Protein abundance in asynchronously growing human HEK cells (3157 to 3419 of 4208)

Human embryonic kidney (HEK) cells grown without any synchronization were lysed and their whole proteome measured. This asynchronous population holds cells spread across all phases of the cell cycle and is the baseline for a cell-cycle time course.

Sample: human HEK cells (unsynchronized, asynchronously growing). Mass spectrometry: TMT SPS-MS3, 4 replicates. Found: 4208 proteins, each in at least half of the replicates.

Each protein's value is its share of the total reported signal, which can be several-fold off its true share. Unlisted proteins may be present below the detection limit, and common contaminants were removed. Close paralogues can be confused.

• Glucosamine-6-phosphate deaminase 2 (GNPDA2) [Q8TDQ7]: 45 ppm
• Small ribosomal subunit protein uS2m (MRPS2) [Q9Y399]: 45 ppm
• Ubiquitin-conjugating enzyme E2 Z (UBE2Z) [Q9H832]: 45 ppm
• SRA stem-loop-interacting RNA-binding protein, mitochondrial (SLIRP) [G3V2S9]: 45 ppm
• Copper homeostasis protein cutC homolog (CUTC) [Q9NTM9]: 45 ppm
• Zinc finger protein 280C (ZNF280C) [Q8ND82]: 45 ppm
• SUN domain-containing protein 2 (SUN2) [Q9UH99]: 45 ppm
• Forkhead box protein K1 (FOXK1) [P85037]: 45 ppm
• U6 snRNA-associated Sm-like protein LSm1 (LSM1) [O15116]: 45 ppm
• Uncharacterized protein C11orf98 (C11orf98) [E9PRG8]: 45 ppm
• Diphthine methyltransferase (DPH7) [Q9BTV6]: 45 ppm
• 2-(3-amino-3-carboxypropyl)histidine synthase subunit 2 (DPH2) [Q9BQC3]: 45 ppm
• Glucose 1,6-bisphosphate synthase (PGM2L1) [Q6PCE3]: 45 ppm
• Protein DDI1 homolog 2 (DDI2) [Q5TDH0]: 45 ppm
• TRPM8 channel-associated factor 1 (TCAF1) [Q9Y4C2]: 44 ppm
• Integrin alpha-V (ITGAV) [P06756]: 44 ppm
• Clusterin (CLU) [P10909]: 44 ppm
• BH3-interacting domain death agonist (BID) [P55957]: 44 ppm
• OTU domain-containing protein 7B (OTUD7B) [Q6GQQ9]: 44 ppm
• G2 and S phase-expressed protein 1 (GTSE1) [Q9NYZ3]: 44 ppm
• Retinoid-binding protein 7 (RBP7) [Q96R05]: 44 ppm
• SPRY domain-containing protein 7 (SPRYD7) [Q5W111]: 44 ppm
• Kinesin-like protein KIF20B (KIF20B) [Q96Q89]: 44 ppm
• GTPase Era, mitochondrial (ERAL1) [O75616]: 44 ppm
• Zinc finger protein 592 (ZNF592) [Q92610]: 44 ppm
• Condensin-2 complex subunit G2 (NCAPG2) [Q86XI2]: 44 ppm
• Chromodomain-helicase-DNA-binding protein 1-like (CHD1L) [Q86WJ1]: 44 ppm
• Serine/threonine-protein kinase RIO2 (RIOK2) [Q9BVS4]: 44 ppm
• Protein jagunal homolog 1 (JAGN1) [Q8N5M9]: 44 ppm
• tRNA (cytosine(72)-C(5))-methyltransferase NSUN6 (NSUN6) [Q8TEA1]: 44 ppm
• 12S rRNA N(4)-cytidine methyltransferase METTL15 (METTL15) [A6NJ78]: 44 ppm
• Importin-11 (IPO11) [Q9UI26]: 44 ppm
• WD repeat domain phosphoinositide-interacting protein 3 (WDR45B) [Q5MNZ6]: 44 ppm
• Small nuclear ribonucleoprotein Sm D1 (SNRPD1) [P62314]: 44 ppm
• Receptor tyrosine-protein kinase erbB-2 (ERBB2) [P04626]: 44 ppm
• Transcription initiation factor TFIID subunit 2 (TAF2) [Q6P1X5]: 44 ppm
• Protein kinase C and casein kinase substrate in neurons protein 3 (PACSIN3) [Q9UKS6]: 44 ppm
• Signal peptidase complex subunit 2 (SPCS2) [E9PI68]: 44 ppm
• General transcription factor IIF subunit 1 (GTF2F1) [P35269]: 43 ppm
• NIF3-like protein 1 (NIF3L1) [Q9GZT8]: 43 ppm
• Malonate--CoA ligase ACSF3, mitochondrial (ACSF3) [Q4G176]: 43 ppm
• Lipoma-preferred partner (LPP) [Q93052]: 43 ppm
• N-acetylgalactosamine kinase (GALK2) [Q01415]: 43 ppm
• N-terminal Xaa-Pro-Lys N-methyltransferase 1 (NTMT1) [Q9BV86]: 43 ppm
• Lipoamide acyltransferase component of branched-chain alpha-keto acid dehydrogenase complex, mitochondrial (DBT) [P11182]: 43 ppm
• Formin-binding protein 4 (FNBP4) [Q8N3X1]: 43 ppm
• Magnesium transporter protein 1 (MAGT1) [A0A087WU53]: 43 ppm
• Myotrophin (MTPN) [P58546]: 43 ppm
• Zinc finger CCCH domain-containing protein 14 (ZC3H14) [Q6PJT7]: 43 ppm
• NEDD4-binding protein 1 (N4BP1) [O75113]: 43 ppm
• pre-mRNA 3' end processing protein WDR33 (WDR33) [Q9C0J8]: 43 ppm
• Vacuolar protein sorting-associated protein 8 homolog (VPS8) [Q8N3P4]: 43 ppm
• Centrin-2 (CETN2) [P41208]: 43 ppm
• Ribose-5-phosphate isomerase (RPIA) [P49247]: 43 ppm
• Pre-mRNA-splicing regulator WTAP (WTAP) [Q15007]: 43 ppm
• Double-stranded RNA-binding protein Staufen homolog 2 (STAU2) [Q9NUL3]: 43 ppm
• Retinaldehyde dehydrogenase 3 (ALDH1A3) [P47895]: 43 ppm
• Cytosolic purine 5'-nucleotidase (NT5C2) [P49902]: 43 ppm
• Threonine--tRNA ligase 2, cytoplasmic (TARS3) [A2RTX5]: 43 ppm
• CTTNBP2 N-terminal-like protein (CTTNBP2NL) [Q9P2B4]: 43 ppm
• E3 ubiquitin-protein ligase RNF14 (RNF14) [Q9UBS8]: 43 ppm
• MAGUK p55 subfamily member 7 (MPP7) [Q5T2T1]: 43 ppm
• Ribosomal protein S6 kinase beta-1 (RPS6KB1) [P23443]: 43 ppm
• Histone RNA hairpin-binding protein (SLBP) [F8W8D3]: 43 ppm
• Titin (TTN) [Q8WZ42]: 43 ppm
• Syntaxin-binding protein 4 (STXBP4) [Q6ZWJ1]: 43 ppm
• Dynein light chain roadblock-type 1 (DYNLRB1) [B1AKR6]: 43 ppm
• ATP-dependent RNA helicase DDX50 (DDX50) [Q9BQ39]: 42 ppm
• Chromodomain-helicase-DNA-binding protein 5 (CHD5) [Q8TDI0]: 42 ppm
• Iron-sulfur cluster assembly enzyme ISCU (ISCU) [Q9H1K1]: 42 ppm
• Charged multivesicular body protein 4b (CHMP4B) [Q9H444]: 42 ppm
• Aurora kinase A (AURKA) [O14965]: 42 ppm
• 18S rRNA (guanine-N(7))-methyltransferase (BUD23) [O43709]: 42 ppm
• Golgi-associated plant pathogenesis-related protein 1 (GLIPR2) [Q9H4G4]: 42 ppm
• Ubiquitin-fold modifier-conjugating enzyme 1 (UFC1) [Q9Y3C8]: 42 ppm
• Serine/threonine-protein kinase Nek6 (NEK6) [Q9HC98]: 42 ppm
• Nipped-B-like protein (NIPBL) [Q6KC79]: 42 ppm
• DNA-directed RNA polymerase II subunit RPB3 (POLR2C) [P19387]: 42 ppm
• Lysine-specific demethylase RSBN1L (RSBN1L) [Q6PCB5]: 42 ppm
• Telomere length regulation protein TEL2 homolog (TELO2) [Q9Y4R8]: 42 ppm
• Coiled-coil and C2 domain-containing protein 1A (CC2D1A) [Q6P1N0]: 42 ppm
• Mitotic checkpoint serine/threonine-protein kinase BUB1 beta (BUB1B) [O60566]: 42 ppm
• Serine/threonine-protein phosphatase 2A 56 kDa regulatory subunit epsilon isoform (PPP2R5E) [Q16537]: 42 ppm
• Ubiquitin-conjugating enzyme E2 B (UBE2B) [P63146]: 42 ppm
• Selenocysteine lyase (SCLY) [A0A0A0MQU4]: 42 ppm
• Actin-related protein 6 (ACTR6) [Q9GZN1]: 42 ppm
• Chromodomain-helicase-DNA-binding protein 1 (CHD1) [O14646]: 42 ppm
• Brefeldin A-inhibited guanine nucleotide-exchange protein 1 (ARFGEF1) [Q9Y6D6]: 42 ppm
• RNA-binding protein fox-1 homolog 1 (RBFOX1) [A0A286YEU2]: 42 ppm
• Signal peptidase complex catalytic subunit SEC11A (SEC11A) [P67812]: 42 ppm
• LRP chaperone MESD (MESD) [Q14696]: 42 ppm
• Small ribosomal subunit protein uS15m (MRPS15) [P82914]: 42 ppm
• Nuclear valosin-containing protein-like (NVL) [O15381]: 42 ppm
• Fermitin family homolog 1 (FERMT1) [Q9BQL6]: 41 ppm
• COX assembly mitochondrial protein 2 homolog (CMC2) [Q9NRP2]: 41 ppm
• Glutathione peroxidase (GPX4) [K7EJ20]: 41 ppm
• Protein SCAF11 (SCAF11) [Q99590]: 41 ppm
• Small ribosomal subunit protein uS12m (MRPS12) [O15235]: 41 ppm
• Interstitial collagenase (MMP1) [P03956]: 41 ppm
• Serine dehydratase-like (SDSL) [Q96GA7]: 41 ppm
• RNA-binding protein 5 (RBM5) [P52756]: 41 ppm
• EH domain-binding protein 1-like protein 1 (EHBP1L1) [Q8N3D4]: 41 ppm
• Telomeric repeat-binding factor 2-interacting protein 1 (TERF2IP) [Q9NYB0]: 41 ppm
• Probable cysteine--tRNA ligase, mitochondrial (CARS2) [Q9HA77]: 41 ppm
• Guanine nucleotide-binding protein subunit alpha-13 (GNA13) [Q14344]: 41 ppm
• Cell division cycle protein 20 homolog (CDC20) [Q12834]: 41 ppm
• Bromodomain-containing protein 2 (BRD2) [P25440]: 41 ppm
• DNA repair protein XRCC1 (XRCC1) [P18887]: 41 ppm
• Syntaxin-7 (STX7) [O15400]: 41 ppm
• TBC1 domain family member 8B (TBC1D8B) [Q0IIM8]: 41 ppm
• Protein AAR2 homolog (AAR2) [A2A2Q9]: 41 ppm
• Copine-7 (CPNE7) [Q9UBL6]: 41 ppm
• Small ribosomal subunit protein mS35 (MRPS35) [P82673]: 40 ppm
• Metastasis-associated protein MTA3 (MTA3) [Q9BTC8]: 40 ppm
• Ribosome-recycling factor, mitochondrial (MRRF) [Q96E11]: 40 ppm
• C-type mannose receptor 2 (MRC2) [Q9UBG0]: 40 ppm
• Ras GTPase-activating-like protein IQGAP2 (IQGAP2) [Q13576]: 40 ppm
• HAUS augmin-like complex subunit 3 (HAUS3) [Q68CZ6]: 40 ppm
• Mitochondrial pyruvate carrier 2 (MPC2) [O95563]: 40 ppm
• Golgin subfamily A member 2 (GOLGA2) [Q08379]: 40 ppm
• Casein kinase I isoform gamma-3 (CSNK1G3) [Q9Y6M4]: 40 ppm
• Fructose-2,6-bisphosphatase TIGAR (TIGAR) [Q9NQ88]: 40 ppm
• Meiotic nuclear division protein 1 homolog (MND1) [Q9BWT6]: 40 ppm
• Centromere-associated protein E (CENPE) [Q02224]: 40 ppm
• General transcription factor IIH subunit 3 (GTF2H3) [Q13889]: 40 ppm
• Non-structural maintenance of chromosomes element 3 homolog (NSMCE3) [Q96MG7]: 40 ppm
• UPF0598 protein C8orf82 (C8orf82) [Q6P1X6]: 40 ppm
• Ribosomal protein S6 kinase alpha-5 (RPS6KA5) [O75582]: 40 ppm
• Dynactin subunit 5 (DCTN5) [Q9BTE1]: 40 ppm
• Required for meiotic nuclear division protein 1 homolog (RMND1) [Q9NWS8]: 40 ppm
• Ras-related protein Rab-13 (RAB13) [P51153]: 40 ppm
• Serine/arginine-rich splicing factor 10 (SRSF10) [O75494]: 40 ppm
• Haloacid dehalogenase-like hydrolase domain-containing protein 3 (HDHD3) [Q9BSH5]: 40 ppm
• Alpha-ketoglutarate dehydrogenase component 4 (KGD4) [P82909]: 40 ppm
• Ankycorbin (RAI14) [Q9P0K7]: 40 ppm
• Protein pelota homolog (PELO) [Q9BRX2]: 39 ppm
• DNA dC->dU-editing enzyme APOBEC-3C (APOBEC3C) [Q9NRW3]: 39 ppm
• Cytochrome c oxidase assembly factor 7 (COA7) [Q96BR5]: 39 ppm
• Tropomodulin-2 (TMOD2) [Q9NZR1]: 39 ppm
• Serine/threonine-protein phosphatase 6 regulatory ankyrin repeat subunit A (ANKRD28) [O15084]: 39 ppm
• Spliceosome-associated protein CWC15 homolog (CWC15) [Q9P013]: 39 ppm
• Glucosamine 6-phosphate N-acetyltransferase (GNPNAT1) [Q96EK6]: 39 ppm
• LLGL scribble cell polarity complex component 2 (LLGL2) [Q6P1M3]: 39 ppm
• Bifunctional 3'-5' exonuclease/ATP-dependent helicase WRN (WRN) [Q14191]: 39 ppm
• 14 kDa phosphohistidine phosphatase (PHPT1) [Q9NRX4]: 39 ppm
• tRNA (32-2'-O)-methyltransferase regulator THADA (THADA) [Q6YHU6]: 39 ppm
• E3 ubiquitin-protein ligase SH3RF1 (SH3RF1) [Q7Z6J0]: 39 ppm
• Polycomb protein SUZ12 (SUZ12) [Q15022]: 39 ppm
• Chaperone Ric-8A (RIC8A) [Q9NPQ8]: 39 ppm
• Peptidyl-prolyl cis-trans isomerase FKBP9 (FKBP9) [O95302]: 39 ppm
• Plexin-A1 (PLXNA1) [Q9UIW2]: 39 ppm
• Mitotic checkpoint serine/threonine-protein kinase BUB1 (BUB1) [O43683]: 39 ppm
• Protein EFR3 homolog A (EFR3A) [A0A1B0GUZ7]: 38 ppm
• RNA ligase 1 (RLIG1) [Q8N999]: 38 ppm
• Protein DPCD (DPCD) [Q9BVM2]: 38 ppm
• Citramalyl-CoA lyase, mitochondrial (CLYBL) [Q8N0X4]: 38 ppm
• Protein sel-1 homolog 1 (SEL1L) [Q9UBV2]: 38 ppm
• Epithelial splicing regulatory protein 2 (ESRP2) [Q9H6T0]: 38 ppm
• PIH1 domain-containing protein 1 (PIH1D1) [Q9NWS0]: 38 ppm
• DNA-directed RNA polymerases I, II, and III subunit RPABC1 (POLR2E) [P19388]: 38 ppm
• Nuclear receptor coactivator 2 (NCOA2) [Q15596]: 38 ppm
• DNA topoisomerase 2-binding protein 1 (TOPBP1) [Q92547]: 38 ppm
• Histone-lysine N-methyltransferase NSD2 (NSD2) [O96028]: 38 ppm
• UDP-glucose:glycoprotein glucosyltransferase 2 (UGGT2) [Q9NYU1]: 38 ppm
• Small ribosomal subunit protein mS25 (MRPS25) [P82663]: 38 ppm
• Very-long-chain (3R)-3-hydroxyacyl-CoA dehydratase 2 (HACD2) [Q6Y1H2]: 38 ppm
• Zinc finger CCHC domain-containing protein 3 (ZCCHC3) [Q9NUD5]: 38 ppm
• Coiled-coil domain-containing protein 86 (CCDC86) [Q9H6F5]: 38 ppm
• Gamma-adducin (ADD3) [Q9UEY8]: 38 ppm
• Phosphatidylinositol 5-phosphate 4-kinase type-2 gamma (PIP4K2C) [Q8TBX8]: 38 ppm
• Protein MIS12 homolog (MIS12) [Q9H081]: 38 ppm
• RNA-binding protein 45 (RBM45) [Q8IUH3]: 38 ppm
• Pre-mRNA-processing factor 39 (PRPF39) [Q86UA1]: 38 ppm
• Protein-lysine N-trimethyltransferase SMYD5 (SMYD5) [Q6GMV2]: 38 ppm
• DNA-directed RNA polymerases I, II, and III subunit RPABC3 (POLR2H) [P52434]: 38 ppm
• Sorting nexin-10 (SNX10) [A0A087WUJ3]: 38 ppm
• CCA tRNA nucleotidyltransferase 1, mitochondrial (TRNT1) [Q96Q11]: 38 ppm
• Eukaryotic translation initiation factor 4E type 2 (EIF4E2) [O60573]: 38 ppm
• Cytidine deaminase (CDA) [P32320]: 38 ppm
• Haloacid dehalogenase-like hydrolase domain-containing protein 2 (HDHD2) [Q9H0R4]: 37 ppm
• Cohesin subunit SA-1 (STAG1) [Q8WVM7]: 37 ppm
• Nesprin-2 (SYNE2) [Q8WXH0]: 37 ppm
• Copper chaperone for superoxide dismutase (CCS) [O14618]: 37 ppm
• M-phase phosphoprotein 8 (MPHOSPH8) [Q99549]: 37 ppm
• Activating molecule in BECN1-regulated autophagy protein 1 (AMBRA1) [Q9C0C7]: 37 ppm
• Kinesin light chain 3 (KLC3) [Q6P597]: 37 ppm
• Serine/threonine-protein kinase 38-like (STK38L) [Q9Y2H1]: 37 ppm
• Dedicator of cytokinesis protein 5 (DOCK5) [Q9H7D0]: 37 ppm
• Junctophilin-1 (JPH1) [Q9HDC5]: 37 ppm
• Neudesin (NENF) [Q9UMX5]: 37 ppm
• KN motif and ankyrin repeat domain-containing protein 2 (KANK2) [Q63ZY3]: 37 ppm
• NF-X1-type zinc finger protein NFXL1 (NFXL1) [Q6ZNB6]: 37 ppm
• Gamma-tubulin complex component 2 (TUBGCP2) [Q9BSJ2]: 37 ppm
• Microfibrillar-associated protein 1 (MFAP1) [P55081]: 37 ppm
• Ras GTPase-activating protein 1 (RASA1) [P20936]: 37 ppm
• Homologous-pairing protein 2 homolog (PSMC3IP) [Q9P2W1]: 37 ppm
• Paraplegin (SPG7) [A0A2R8Y3M4]: 37 ppm
• AF4/FMR2 family member 4 (AFF4) [Q9UHB7]: 37 ppm
• Membrane-associated phosphatidylinositol transfer protein 1 (PITPNM1) [O00562]: 37 ppm
• Formin-binding protein 1-like (FNBP1L) [Q5T0N5]: 37 ppm
• High mobility group nucleosome-binding domain-containing protein 5 (HMGN5) [P82970]: 37 ppm
• Charged multivesicular body protein 3 (CHMP3) [Q9Y3E7]: 37 ppm
• Myelin protein zero-like protein 1 (MPZL1) [O95297]: 37 ppm
• Translocation protein SEC62 (SEC62) [Q99442]: 36 ppm
• Serine/threonine-protein kinase MARK2 (MARK2) [Q7KZI7]: 36 ppm
• Protein TASOR (TASOR) [Q9UK61]: 36 ppm
• Leucyl-cystinyl aminopeptidase (LNPEP) [Q9UIQ6]: 36 ppm
• L-lactate dehydrogenase A-like 6B (LDHAL6B) [Q9BYZ2]: 36 ppm
• Legumain (LGMN) [Q99538]: 36 ppm
• Rho GTPase-activating protein 4 (ARHGAP4) [P98171]: 36 ppm
• Beta-hexosaminidase (HEXA) [H3BP20]: 36 ppm
• Ras-related protein Rab-12 (RAB12) [A0A3B3ITT1]: 36 ppm
• Tyrosine-protein phosphatase non-receptor type 12 (PTPN12) [Q05209]: 36 ppm
• Periodic tryptophan protein 1 homolog (PWP1) [Q13610]: 36 ppm
• Protein PET100 homolog, mitochondrial (PET100) [P0DJ07]: 36 ppm
• FAD synthase (FLAD1) [Q8NFF5]: 36 ppm
• AP-1 complex subunit sigma-3 (AP1S3) [Q96PC3]: 36 ppm
• G patch domain-containing protein 4 (GPATCH4) [Q5T3I0]: 36 ppm
• FAD-dependent oxidoreductase domain-containing protein 1 (FOXRED1) [Q96CU9]: 36 ppm
• Putative deoxyribonuclease TATDN1 (TATDN1) [E5RG17]: 36 ppm
• Sacsin (SACS) [Q9NZJ4]: 36 ppm
• Transmembrane protein 70, mitochondrial (TMEM70) [Q9BUB7]: 36 ppm
• Merlin (NF2) [P35240]: 36 ppm
• Serine/threonine-protein kinase Chk1 (CHEK1) [E7EPP6]: 36 ppm
• Equilibrative nucleoside transporter 1 (SLC29A1) [Q99808]: 36 ppm
• Protein arginine N-methyltransferase 3 (PRMT3) [O60678]: 36 ppm
• Mitochondrial import inner membrane translocase subunit Tim29 (TIMM29) [Q9BSF4]: 36 ppm
• Phosphatidylserine lipase ABHD16A (ABHD16A) [O95870]: 36 ppm
• Insulin-like growth factor-binding protein 2 (IGFBP2) [P18065]: 36 ppm
• Integrator complex subunit 12 (INTS12) [Q96CB8]: 36 ppm
• Geranylgeranyl pyrophosphate synthase (GGPS1) [O95749]: 36 ppm
• Rab-like protein 6 (RABL6) [Q3YEC7]: 36 ppm
• Ankyrin repeat domain-containing protein 50 (ANKRD50) [Q9ULJ7]: 36 ppm
• Desmocollin-2 (DSC2) [Q02487]: 36 ppm
• tRNA (guanine(26)-N(2))-dimethyltransferase (TRMT1) [Q9NXH9]: 35 ppm
• Engulfment and cell motility protein 2 (ELMO2) [Q96JJ3]: 35 ppm
• Leukocyte surface antigen CD47 (CD47) [Q08722]: 35 ppm
• Inositol polyphosphate-4-phosphatase type I A (INPP4A) [Q96PE3]: 35 ppm
• Complement C4-A (C4A) [P0C0L4]: 35 ppm
• Midkine (MDK) [E9PLM6]: 35 ppm
• GPI-anchor transamidase (PIGK) [Q92643]: 35 ppm
• Golgi to ER traffic protein 4 homolog (GET4) [Q7L5D6]: 35 ppm
• Constitutive coactivator of peroxisome proliferator-activated receptor gamma (FAM120B) [F5GY05]: 35 ppm
• Zinc finger protein 706 (ZNF706) [Q9Y5V0]: 35 ppm
• Rho-associated protein kinase 2 (ROCK2) [O75116]: 35 ppm
• WASH complex subunit 5 (WASHC5) [Q12768]: 35 ppm
• Nitric oxide synthase-interacting protein (NOSIP) [A0A075B6F9]: 35 ppm
• Probable serine carboxypeptidase CPVL (CPVL) [Q9H3G5]: 35 ppm
• N-acetylgalactosamine-6-sulfatase (GALNS) [P34059]: 35 ppm
• Ribonuclease P protein subunit p25-like protein (RPP25L) [Q8N5L8]: 35 ppm
• Pre-mRNA-splicing factor ISY1 homolog (ISY1) [Q9ULR0]: 35 ppm
• Contactin-associated protein 1 (CNTNAP1) [P78357]: 35 ppm
• Condensin-2 complex subunit D3 (NCAPD3) [P42695]: 35 ppm
• Interferon regulatory factor 3 (IRF3) [Q14653]: 35 ppm
• Antigen peptide transporter 2 (TAP2) [X5CMH5]: 35 ppm
• Transcriptional regulator ATRX (ATRX) [P46100]: 35 ppm
• Pre-mRNA cleavage complex 2 protein Pcf11 (PCF11) [O94913]: 35 ppm
• Paralemmin-3 (PALM3) [A6NDB9]: 35 ppm
• Dehydrogenase/reductase SDR family member 7B (DHRS7B) [Q6IAN0]: 35 ppm
• rRNA-processing protein UTP23 homolog (UTP23) [Q9BRU9]: 35 ppm
• Dedicator of cytokinesis protein 9 (DOCK9) [A0A0A0MSY4]: 34 ppm
• Tubulin epsilon chain (TUBE1) [Q9UJT0]: 34 ppm
• Protein BUD31 homolog (BUD31) [P41223]: 34 ppm